**Taf8, Transcription initiation factor TFIID subunit 8, Drosophila melanogaster [Q9VWY6]**

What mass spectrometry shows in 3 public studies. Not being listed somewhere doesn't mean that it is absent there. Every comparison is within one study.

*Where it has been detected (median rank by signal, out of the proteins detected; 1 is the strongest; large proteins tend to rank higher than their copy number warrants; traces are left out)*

• prepupa: #2000 of 6900 (1 study)

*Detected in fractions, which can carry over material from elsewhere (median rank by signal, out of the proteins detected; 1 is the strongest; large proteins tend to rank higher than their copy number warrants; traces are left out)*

• embryo, nucleus: #810 of 3600 (1 study)

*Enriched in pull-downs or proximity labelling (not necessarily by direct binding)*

• hangover-FLAG anti-FLAG IP vs untagged control anti-FLAG IP [nuclear extracts of Drosophila S2 cells]: 9.5-fold (n=3)
• hangover-GFP anti-GFP IP vs untagged control anti-GFP IP [nuclear extracts of Drosophila S2 cells]: 5.9-fold (n=3)